## LFNR2, Ferredoxin--NADP reductase, leaf isozyme 2, chloroplastic, Oryza sativa

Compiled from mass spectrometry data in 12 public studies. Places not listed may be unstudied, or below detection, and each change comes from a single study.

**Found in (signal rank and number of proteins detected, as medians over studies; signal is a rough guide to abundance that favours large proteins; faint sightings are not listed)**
• leaf  rank 80 of 4500 (8 studies, middle half 30 to 470)
• leaf (Oryza sativa with Magnaporthe oryzae)  rank 100 of 2300 (1 study)
• shoot  rank 200 of 4300 (1 study)
• shoot (Oryza sativa with Rhizoctonia solani)  rank 210 of 4300 (1 study)
• seedling  rank 220 of 4200 (1 study)
• leaf (Oryza sativa with Schizotetranychus oryzae)  rank 110 of 510 (1 study)

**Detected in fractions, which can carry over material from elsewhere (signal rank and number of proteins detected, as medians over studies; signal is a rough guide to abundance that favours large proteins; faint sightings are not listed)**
• chloroplasts, membranes  rank 50 of 440 (1 study)
• leaf, plasma membrane  rank 380 of 2000 (1 study)
• shoot, extracellular vesicles  rank 1100 of 3900 (1 study)

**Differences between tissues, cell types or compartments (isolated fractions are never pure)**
• Oryza sativa; seed vs leaf: 13-fold lower (n=3)